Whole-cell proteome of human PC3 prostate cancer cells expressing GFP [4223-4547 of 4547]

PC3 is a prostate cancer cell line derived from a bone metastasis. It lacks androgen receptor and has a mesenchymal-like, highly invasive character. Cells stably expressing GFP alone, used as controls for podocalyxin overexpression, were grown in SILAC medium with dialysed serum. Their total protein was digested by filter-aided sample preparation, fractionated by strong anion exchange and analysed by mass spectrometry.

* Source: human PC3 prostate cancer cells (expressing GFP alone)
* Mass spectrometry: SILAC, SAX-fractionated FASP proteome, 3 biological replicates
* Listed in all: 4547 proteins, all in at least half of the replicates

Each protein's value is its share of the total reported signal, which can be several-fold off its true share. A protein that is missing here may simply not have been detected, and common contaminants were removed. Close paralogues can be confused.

rank	gene	description	amount (ppm)	found_in
4223	CASTOR2	Cytosolic arginine sensor for mTORC1 subunit 2	1.9	3/3
4224	INSR/IGF1R	Insulin receptor	1.9	3/3
4225	SNX21	Sorting nexin-21	1.9	2/3
4226	UBE3B	Ubiquitin-protein ligase E3B	1.9	3/3
4227	CSNK1G2/CSNK1G3	Casein kinase I isoform gamma-2	1.9	3/3
4228	RANBP10	Ran-binding protein 10	1.9	2/3
4229	KIF15	Kinesin-like protein KIF15	1.9	3/3
4230	USP34	Ubiquitin carboxyl-terminal hydrolase 34	1.9	3/3
4231	KIF21A	Kinesin-like protein KIF21A	1.9	3/3
4232	EML1	Echinoderm microtubule-associated protein-like 1	1.9	3/3
4233	RBMX2	RNA-binding motif protein, X-linked 2	1.9	3/3
4234	HCLS1	Hematopoietic lineage cell-specific protein	1.9	3/3
4235	ENGASE	Cytosolic endo-beta-N-acetylglucosaminidase	1.9	3/3
4236	CHD3	Chromodomain-helicase-DNA-binding protein 3	1.9	3/3
4237	FN1	Fibronectin	1.9	2/3
4238	ARID4B	AT-rich interactive domain-containing protein 4B	1.9	2/3
4239	POLR3E	DNA-directed RNA polymerase III subunit RPC5	1.9	3/3
4240	MTCL2	Microtubule cross-linking factor 2	1.9	2/3
4241	ZC3H18	Zinc finger CCCH domain-containing protein 18	1.9	3/3
4242	ANAPC4	Anaphase-promoting complex subunit 4	1.8	3/3
4243	SPOCK1	Testican-1	1.8	3/3
4244	TMEM245	Transmembrane protein 245	1.8	3/3
4245	IQSEC1	IQ motif and SEC7 domain-containing protein 1	1.8	3/3
4246	NAA35	N-alpha-acetyltransferase 35, NatC auxiliary subunit	1.8	2/3
4247	EXOSC2	Exosome complex component RRP4	1.8	3/3
4248	GUF1	Translation factor GUF1, mitochondrial	1.8	2/3
4249	PIK3CB	Phosphatidylinositol 4,5-bisphosphate 3-kinase catalytic subunit beta isoform	1.8	3/3
4250	DIAPH3	Protein diaphanous homolog 3	1.8	3/3
4251	TMEM126B	Complex I assembly factor TMEM126B, mitochondrial	1.8	3/3
4252	QSOX2	Sulfhydryl oxidase 2	1.8	3/3
4253	SPAST	Spastin	1.8	3/3
4254	KMT2A	Histone-lysine N-methyltransferase 2A	1.8	3/3
4255	CPS1	Carbamoyl-phosphate synthase [ammonia], mitochondrial	1.8	3/3
4256	RECQL4	ATP-dependent DNA helicase Q4	1.8	3/3
4257	SNX13	Sorting nexin-13	1.8	2/3
4258	PARP14	Protein mono-ADP-ribosyltransferase PARP14	1.8	2/3
4259	LMBRD2	G-protein coupled receptor-associated protein LMBRD2	1.8	3/3
4260	GDPGP1	GDP-D-glucose phosphorylase 1	1.8	3/3
4261	IMPACT	Protein IMPACT	1.8	2/3
4262	SLC39A10	Zinc transporter ZIP10	1.7	3/3
4263	PALM	Paralemmin-1	1.7	2/3
4264	NAA16	N-alpha-acetyltransferase 16, NatA auxiliary subunit	1.7	3/3
4265	RABL6	Rab-like protein 6	1.7	3/3
4266	NCBP3	Nuclear cap-binding protein subunit 3	1.7	2/3
4267	ZMYND8	MYND-type zinc finger-containing chromatin reader ZMYND8	1.7	2/3
4268	STRN4	Striatin-4	1.7	2/3
4269	BCL9L	B-cell CLL/lymphoma 9-like protein	1.7	3/3
4270	SKA2	Spindle and kinetochore-associated protein 2	1.7	3/3
4271	ADGRG6	Adhesion G-protein coupled receptor G6	1.7	3/3
4272	CWF19L1	CWF19-like protein 1	1.7	3/3
4273	RPP14	Ribonuclease P protein subunit p14	1.7	3/3
4274	IMPA2	Inositol monophosphatase 2	1.7	2/3
4275	NMI	N-myc-interactor	1.7	2/3
4276	HMGXB4	HMG domain-containing protein 4	1.7	3/3
4277	CCDC51	Mitochondrial potassium channel	1.7	2/3
4278	HERC2	E3 ubiquitin-protein ligase HERC2	1.7	3/3
4279	EPDR1	Mammalian ependymin-related protein 1	1.7	3/3
4280	NAF1	H/ACA ribonucleoprotein complex non-core subunit NAF1	1.7	2/3
4281	ADPRH	ADP-ribosylhydrolase ARH1	1.7	3/3
4282	GOSR1	Golgi SNAP receptor complex member 1	1.7	3/3
4283	ITSN2	Intersectin-2	1.7	3/3
4284	GEMIN6	Gem-associated protein 6	1.7	2/3
4285	TGFBR2	TGF-beta receptor type-2	1.7	3/3
4286	RBM4B/RBM4	RNA-binding protein 4B	1.7	3/3
4287	SASH1	SAM and SH3 domain-containing protein 1	1.6	3/3
4288	ERICH5	Glutamate-rich protein 5	1.6	3/3
4289	KCNAB2	Voltage-gated potassium channel subunit beta-2	1.6	3/3
4290	TPD52L1	Tumor protein D53	1.6	2/3
4291	GRHL2	Grainyhead-like protein 2 homolog	1.6	3/3
4292	ASMTL	Probable bifunctional dTTP/UTP pyrophosphatase/methyltransferase protein	1.6	3/3
4293	MED16	Mediator of RNA polymerase II transcription subunit 16	1.6	3/3
4294	NRBF2	Nuclear receptor-binding factor 2	1.6	3/3
4295	DMAP1	DNA methyltransferase 1-associated protein 1	1.6	2/3
4296	ORMDL3	ORM1-like protein 3	1.6	2/3
4297	GCFC2	Intron Large complex component GCFC2	1.6	3/3
4298	TRUB1	Pseudouridylate synthase TRUB1	1.6	3/3
4299	MACIR	Macrophage immunometabolism regulator	1.6	3/3
4300	VPS13D	Intermembrane lipid transfer protein VPS13D	1.6	3/3
4301	HPS3	BLOC-2 complex member HPS3	1.6	3/3
4302	SLC4A11	Solute carrier family 4 member 11	1.5	2/3
4303	SNRNP27	U4/U6.U5 small nuclear ribonucleoprotein 27 kDa protein	1.5	2/3
4304	DNMBP	Dynamin-binding protein	1.5	3/3
4305	TENM1	Teneurin-1	1.5	2/3
4306	CDR2L	Cerebellar degeneration-related protein 2-like	1.5	3/3
4307	SELENOF	Selenoprotein F	1.5	2/3
4308	SPG11	Spatacsin	1.5	2/3
4309	COMMD3	COMM domain-containing protein 3	1.5	2/3
4310	LRP8	Low-density lipoprotein receptor-related protein 8	1.5	3/3
4311	FOXA2	Hepatocyte nuclear factor 3-beta	1.5	3/3
4312	ACYP1	Acylphosphatase-1	1.5	2/3
4313	MCU	Calcium uniporter protein, mitochondrial	1.5	3/3
4314	BCAS3	BCAS3 microtubule associated cell migration factor	1.5	3/3
4315	RHOT1/RHOT2	Mitochondrial Rho GTPase 1	1.5	2/3
4316	ARHGEF28	Rho guanine nucleotide exchange factor 28	1.5	3/3
4317	RALBP1	RalA-binding protein 1	1.5	3/3
4318	BOLA3	BolA-like protein 3	1.5	2/3
4319	HAUS7	HAUS augmin-like complex subunit 7	1.5	3/3
4320	MFGE8	Lactadherin	1.5	2/3
4321	ATL3	Atlastin GTPase 3	1.5	2/3
4322	DNAJB4	DnaJ homolog subfamily B member 4	1.5	2/3
4323	TAF5/KATNIP	Transcription initiation factor TFIID subunit 5	1.5	3/3
4324	CTDSP1	Carboxy-terminal domain RNA polymerase II polypeptide A small phosphatase 1	1.5	2/3
4325	ANAPC1	Anaphase-promoting complex subunit 1	1.5	3/3
4326	GFPT2	Glutamine--fructose-6-phosphate aminotransferase [isomerizing] 2	1.5	3/3
4327	PLIN4	Perilipin-4	1.4	2/3
4328	RILPL1	RILP-like protein 1	1.4	3/3
4329	AFDN	Afadin	1.4	3/3
4330	WDR7	WD repeat-containing protein 7	1.4	2/3
4331	ZNFX1	NFX1-type zinc finger-containing protein 1	1.4	3/3
4332	MAP3K4	Mitogen-activated protein kinase kinase kinase 4	1.4	3/3
4333	RPP21	Ribonuclease P protein subunit p21	1.4	3/3
4334	RHOF	Rho-related GTP-binding protein RhoF	1.4	2/3
4335	HSD17B11	Estradiol 17-beta-dehydrogenase 11	1.4	2/3
4336	TRIB1	Tribbles homolog 1	1.4	3/3
4337	SERPINB2	Plasminogen activator inhibitor 2	1.4	3/3
4338	LRRC2	Leucine-rich repeat-containing protein 2	1.4	3/3
4339	AGO1/AGO4	Protein argonaute-1	1.4	3/3
4340	IL13RA1	Interleukin-13 receptor subunit alpha-1	1.4	3/3
4341	TLCD4	TLC domain-containing protein 4	1.4	2/3
4342	ARHGEF10/ARHGEF10L	Rho guanine nucleotide exchange factor 10	1.4	2/3
4343	ERCC6	DNA excision repair protein ERCC-6	1.4	2/3
4344	SBNO1	Protein strawberry notch homolog 1	1.4	3/3
4345	PABPC4L	Polyadenylate-binding protein 4-like	1.4	2/3
4346	C2CD5	C2 domain-containing protein 5	1.4	2/3
4347	DHX33	ATP-dependent RNA helicase DHX33	1.3	2/3
4348	EPB41	Protein 4.1	1.3	2/3
4349	ADAM15	Disintegrin and metalloproteinase domain-containing protein 15	1.3	3/3
4350	NAT1	Arylamine N-acetyltransferase 1	1.3	3/3
4351	FAT1	Protocadherin Fat 1	1.3	3/3
4352	TEAD1/TEAD3	Transcriptional enhancer factor TEF-1	1.3	2/3
4353	SGMS1	Phosphatidylcholine:ceramide cholinephosphotransferase 1	1.3	2/3
4354	CENPF	Centromere protein F	1.3	2/3
4355	TRAPPC2L	Trafficking protein particle complex subunit 2-like protein	1.3	3/3
4356	WNT5A/WNT7A	Protein Wnt-5a	1.3	2/3
4357	PPIL2	RING-type E3 ubiquitin-protein ligase PPIL2	1.3	3/3
4358	DNM1	Dynamin-1	1.3	2/3
4359	MISP	Mitotic interactor and substrate of PLK1	1.3	3/3
4360	CRYBG1	Beta/gamma crystallin domain-containing protein 1	1.3	2/3
4361	MELTF	Melanotransferrin	1.2	3/3
4362	TRIM21	E3 ubiquitin-protein ligase TRIM21	1.2	2/3
4363	FBXO3	F-box only protein 3	1.2	3/3
4364	TTC3	E3 ubiquitin-protein ligase TTC3	1.2	3/3
4365	CRLF3	Cytokine receptor-like factor 3	1.2	3/3
4366	PHKG2	Phosphorylase b kinase gamma catalytic chain, liver/testis isoform	1.2	3/3
4367	FCHO2	F-BAR domain only protein 2	1.2	3/3
4368	IGFBP3	Insulin-like growth factor-binding protein 3	1.2	2/3
4369	GTF2B	Transcription initiation factor IIB	1.2	2/3
4370	NOM1	Nucleolar MIF4G domain-containing protein 1	1.2	2/3
4371	CPB2	Carboxypeptidase B2	1.2	2/3
4372	VANGL1	Vang-like protein 1	1.2	3/3
4373	GTF2E2	Transcription initiation factor IIE subunit beta	1.2	3/3
4374	DMXL1	DmX-like protein 1	1.2	3/3
4375	RNGTT	mRNA-capping enzyme	1.2	2/3
4376	GGA2	ADP-ribosylation factor-binding protein GGA2	1.2	2/3
4377	POLG	DNA polymerase subunit gamma-1	1.2	3/3
4378	EP300/CREBBP	Histone acetyltransferase p300	1.2	3/3
4379	MPDZ	Multiple PDZ domain protein	1.2	3/3
4380	FDFT1	Squalene synthase	1.2	3/3
4381	SPRED2	Sprouty-related, EVH1 domain-containing protein 2	1.2	3/3
4382	KIAA0513	Uncharacterized protein KIAA0513	1.2	3/3
4383	YEATS4	YEATS domain-containing protein 4	1.2	3/3
4384	NECAP1	Adaptin ear-binding coat-associated protein 1	1.1	2/3
4385	TBX3	T-box transcription factor TBX3	1.1	3/3
4386	RXRA/RXRG	Retinoic acid receptor RXR-alpha	1.1	3/3
4387	RARS2	Probable arginine--tRNA ligase, mitochondrial	1.1	2/3
4388	SLC25A17	Peroxisomal membrane protein PMP34	1.1	2/3
4389	SYNPO	Synaptopodin	1.1	3/3
4390	CD99	CD99 antigen	1.1	2/3
4391	STEAP1	STEAP1 protein	1.1	3/3
4392	METTL15	12S rRNA N(4)-cytidine methyltransferase METTL15	1.1	2/3
4393	ARID4A	AT-rich interactive domain-containing protein 4A	1.1	2/3
4394	SLC44A2	Choline transporter-like protein 2	1.1	2/3
4395	RETREG2	Reticulophagy regulator 2	1.1	2/3
4396	RIPOR1	Rho family-interacting cell polarization regulator 1	1.1	3/3
4397	SNAPC1	snRNA-activating protein complex subunit 1	1.1	3/3
4398	RBM33	RNA-binding protein 33	1.1	3/3
4399	ASB3	Ankyrin repeat and SOCS box protein 3	1.1	2/3
4400	KLC1	Kinesin light chain 1	1.1	3/3
4401	FCHSD1	F-BAR and double SH3 domains protein 1	1.1	3/3
4402	BIRC2	Baculoviral IAP repeat-containing protein 2	1.1	2/3
4403	WNK4	Serine/threonine-protein kinase WNK4	1.1	2/3
4404	EPG5	Ectopic P granules protein 5 homolog	1.1	3/3
4405	KIAA1671	Uncharacterized protein KIAA1671	1.1	3/3
4406	KCTD10	BTB/POZ domain-containing adapter for CUL3-mediated RhoA degradation protein 3	1.1	3/3
4407	INPP5B	Type II inositol 1,4,5-trisphosphate 5-phosphatase	1.1	3/3
4408	PLK1	Serine/threonine-protein kinase PLK1	1.1	2/3
4409	TSPAN15	Tetraspanin-15	1.1	2/3
4410	SLC44A1	Choline transporter-like protein 1	1.1	2/3
4411	PFKFB4/PFKFB1	6-phosphofructo-2-kinase/fructose-2,6-bisphosphatase 4	1	2/3
4412	MTMR6	Phosphatidylinositol-3,5-bisphosphate 3-phosphatase MTMR6	1	2/3
4413	SMG7	Nonsense-mediated mRNA decay factor SMG7	1	3/3
4414	SH3BP1/BARGIN	SH3 domain-binding protein 1	1	2/3
4415	TAF9B/TAF9	Transcription initiation factor TFIID subunit 9B	1	3/3
4416	PIK3CA	Phosphatidylinositol 4,5-bisphosphate 3-kinase catalytic subunit alpha isoform	1	3/3
4417	CCNL1	Cyclin-L1	1	2/3
4418	ARHGEF11	Rho guanine nucleotide exchange factor 11	1	2/3
4419	EXOC6	Exocyst complex component 6	1	3/3
4420	MDN1	Midasin	1	3/3
4421	TRAFD1	TRAF-type zinc finger domain-containing protein 1	1	2/3
4422	EXT1	Exostosin-1	0.99	2/3
4423	WARS2	Tryptophan--tRNA ligase, mitochondrial	0.99	2/3
4424	HMMR	Hyaluronan mediated motility receptor	0.98	2/3
4425	CNRIP1	CB1 cannabinoid receptor-interacting protein 1	0.98	2/3
4426	SHCBP1	SHC SH2 domain-binding protein 1	0.97	2/3
4427	KLHDC10	Kelch domain-containing protein 10	0.97	2/3
4428	CPNE8/CPNE5	Copine-8	0.96	2/3
4429	SAMD4A	Protein Smaug homolog 1	0.96	2/3
4430	ARSB	Arylsulfatase B	0.95	3/3
4431	SNTB1	Beta-1-syntrophin	0.94	3/3
4432	SOX9	Transcription factor SOX-9	0.94	2/3
4433	FBXO11	F-box only protein 11	0.93	3/3
4434	MGRN1	E3 ubiquitin-protein ligase MGRN1	0.93	3/3
4435	TANC2	Protein TANC2	0.93	2/3
4436	SLC12A7	Solute carrier family 12 member 7	0.92	2/3
4437	TAGLN3	Transgelin-3	0.91	2/3
4438	SH3D19	SH3 domain-containing protein 19	0.91	2/3
4439	HTT	Huntingtin	0.91	3/3
4440	PIK3R3	Phosphatidylinositol 3-kinase regulatory subunit gamma	0.91	2/3
4441	TNC	Tenascin	0.91	2/3
4442	PIGK	GPI-anchor transamidase	0.9	3/3
4443	RTN4IP1	NAD(P)H oxidoreductase RTN4IP1, mitochondrial	0.9	3/3
4444	CGAS	Cyclic GMP-AMP synthase	0.9	3/3
4445	GSTM4	Glutathione S-transferase Mu 4	0.9	2/3
4446	CRELD2	Protein disulfide isomerase CRELD2	0.88	2/3
4447	PIEZO1	Piezo-type mechanosensitive ion channel component 1	0.88	2/3
4448	LPIN2	Phosphatidate phosphatase LPIN2	0.88	2/3
4449	EIF4ENIF1	Eukaryotic translation initiation factor 4E transporter	0.87	3/3
4450	ORC2	Origin recognition complex subunit 2	0.86	2/3
4451	LRP5/LRP6	Low-density lipoprotein receptor-related protein 5	0.85	2/3
4452	NCAPG2	Condensin-2 complex subunit G2	0.85	3/3
4453	SNX11	Sorting nexin-11	0.85	3/3
4454	DENND3	DENN domain-containing protein 3	0.84	3/3
4455	DNAH14	Dynein axonemal heavy chain 14	0.84	2/3
4456	TERF2IP	Telomeric repeat-binding factor 2-interacting protein 1	0.83	3/3
4457	RFX1	MHC class II regulatory factor RFX1	0.83	2/3
4458	USP13	Ubiquitin carboxyl-terminal hydrolase 13	0.82	3/3
4459	NCAPD3	Condensin-2 complex subunit D3	0.81	2/3
4460	PEG10	Retrotransposon-derived protein PEG10	0.81	3/3
4461	AP5M1	AP-5 complex subunit mu-1	0.8	3/3
4462	MAU2	MAU2 chromatid cohesion factor homolog	0.79	2/3
4463	ARFGEF3	Brefeldin A-inhibited guanine nucleotide-exchange protein 3	0.79	2/3
4464	COBLL1	Cordon-bleu protein-like 1	0.79	3/3
4465	CDK12/CDK13	Cyclin-dependent kinase 12	0.79	2/3
4466	ELAVL2/ELAVL4	ELAV-like protein 2	0.78	2/3
4467	SLC5A6	Sodium-dependent multivitamin transporter	0.78	2/3
4468	MED6	Mediator of RNA polymerase II transcription subunit 6	0.77	3/3
4469	CEP250	Centrosome-associated protein CEP250	0.77	3/3
4470	SLU7	Pre-mRNA-splicing factor SLU7	0.76	2/3
4471	GID4	Glucose-induced degradation protein 4 homolog	0.76	3/3
4472	TCP11L1	T-complex protein 11-like protein 1	0.76	2/3
4473	NEK1	Serine/threonine-protein kinase Nek1	0.76	3/3
4474	PYCARD	Apoptosis-associated speck-like protein containing a CARD	0.76	2/3
4475	SMCR8	Guanine nucleotide exchange protein SMCR8	0.75	2/3
4476	DXO	Decapping and exoribonuclease protein	0.75	2/3
4477	TRIM13	E3 ubiquitin-protein ligase TRIM13	0.75	2/3
4478	MYO18A	Unconventional myosin-XVIIIa	0.74	2/3
4479	TMCC3	Transmembrane and coiled-coil domain protein 3	0.74	2/3
4480	GALNS	N-acetylgalactosamine-6-sulfatase	0.74	2/3
4481	MSH3	DNA mismatch repair protein Msh3	0.74	2/3
4482	PSEN2	Presenilin-2	0.73	2/3
4483	NBEAL2	Neurobeachin-like protein 2	0.73	3/3
4484	PREX1	Phosphatidylinositol 3,4,5-trisphosphate-dependent Rac exchanger 1 protein	0.73	3/3
4485	PTPN9	Tyrosine-protein phosphatase non-receptor type 9	0.73	3/3
4486	C19orf53	Leydig cell tumor 10 kDa protein homolog	0.72	2/3
4487	STK3	Serine/threonine-protein kinase 3	0.72	2/3
4488	POLE	DNA polymerase epsilon catalytic subunit A	0.7	3/3
4489	SIPA1L3	Signal-induced proliferation-associated 1-like protein 3	0.7	2/3
4490	GOLGA5	Golgin subfamily A member 5	0.7	2/3
4491	FAM20B	Glycosaminoglycan xylosylkinase	0.69	2/3
4492	SMARCD1	SWI/SNF-related matrix-associated actin-dependent regulator of chromatin subfamily D member 1	0.69	2/3
4493	SLC4A8	Electroneutral sodium bicarbonate exchanger 1	0.67	3/3
4494	SBF2/SBF1	Myotubularin-related protein 13	0.67	3/3
4495	NADK	NAD kinase	0.66	2/3
4496	COL18A1	Collagen alpha-1(XVIII) chain	0.66	3/3
4497	SCAF11	Protein SCAF11	0.66	2/3
4498	KIF22	Kinesin-like protein KIF22	0.65	2/3
4499	CHAF1A	Chromatin assembly factor 1 subunit A	0.65	3/3
4500	LIMCH1	LIM and calponin homology domains-containing protein 1	0.65	2/3
4501	LRRC14	Leucine-rich repeat-containing protein 14	0.63	2/3
4502	CUL7/CUL9	Cullin-7	0.63	2/3
4503	FGFR1	Fibroblast growth factor receptor 1	0.61	2/3
4504	TLE3	Transducin-like enhancer protein 3	0.61	3/3
4505	XIAP	E3 ubiquitin-protein ligase XIAP	0.6	2/3
4506	ADGB	Androglobin	0.59	2/3
4507	BPTF	Nucleosome-remodeling factor subunit BPTF	0.59	3/3
4508	PPP2R5C	Serine/threonine-protein phosphatase 2A 56 kDa regulatory subunit gamma isoform	0.58	2/3
4509	PMS1	PMS1 protein homolog 1	0.58	2/3
4510	TANGO6	Transport and Golgi organization protein 6 homolog	0.55	2/3
4511	RMDN2	Regulator of microtubule dynamics protein 2	0.54	2/3
4512	PHYH	Phytanoyl-CoA dioxygenase, peroxisomal	0.54	2/3
4513	HLA-E	HLA class I histocompatibility antigen, alpha chain E	0.54	2/3
4514	THNSL1	Threonine synthase-like 1	0.54	3/3
4515	GABARAPL1	Gamma-aminobutyric acid receptor-associated protein-like 1	0.53	2/3
4516	OTUD7B	OTU domain-containing protein 7B	0.52	3/3
4517	INPP4A	Inositol polyphosphate-4-phosphatase type I A	0.51	2/3
4518	PEX1	Peroxisomal ATPase PEX1	0.51	2/3
4519	PMM1	Phosphomannomutase 1	0.5	2/3
4520	DNAJB5	DnaJ homolog subfamily B member 5	0.5	3/3
4521	GOLGA7/GOLGA7B	Golgin subfamily A member 7	0.49	2/3
4522	SDSL	Serine dehydratase-like	0.49	2/3
4523	ATPAF2	ATP synthase mitochondrial F1 complex assembly factor 2	0.48	2/3
4524	OCC1	Overexpressed in colon carcinoma 1 protein	0.48	3/3
4525	TNFAIP2	Tumor necrosis factor alpha-induced protein 2	0.48	2/3
4526	ALS2	Alsin	0.48	2/3
4527	PAAT	ATPase PAAT	0.47	3/3
4528	NNMT	Nicotinamide N-methyltransferase	0.47	2/3
4529	SNX30	Sorting nexin-30	0.44	2/3
4530	STRBP	Spermatid perinuclear RNA-binding protein	0.44	3/3
4531	RBM45	RNA-binding protein 45	0.44	3/3
4532	DDX28	Probable ATP-dependent RNA helicase DDX28	0.42	2/3
4533	PHKA2	Phosphorylase b kinase regulatory subunit alpha, liver isoform	0.41	2/3
4534	PHF3	PHD finger protein 3	0.39	2/3
4535	TFCP2	Alpha-globin transcription factor CP2	0.38	2/3
4536	USP12	Ubiquitin carboxyl-terminal hydrolase 12	0.37	3/3
4537	ZFYVE16	Zinc finger FYVE domain-containing protein 16	0.36	2/3
4538	TUT4	Terminal uridylyltransferase 4	0.35	2/3
4539	RIN2	Ras and Rab interactor 2	0.31	3/3
4540	MTFMT	Methionyl-tRNA formyltransferase, mitochondrial	0.29	3/3
4541	TCF25	Ribosome quality control complex subunit TCF25	0.28	2/3
4542	NKAPD1	Uncharacterized protein NKAPD1	0.27	2/3
4543	HMGN1	Non-histone chromosomal protein HMG-14	0.27	2/3
4544	CCDC117	Coiled-coil domain-containing protein 117	0.27	2/3
4545	FAM169A	Soluble lamin-associated protein of 75 kDa	0.25	2/3
4546	TRIM14	Tripartite motif-containing protein 14	0.2	2/3
4547	ARHGAP11A	Rho GTPase-activating protein 11A	0.16	2/3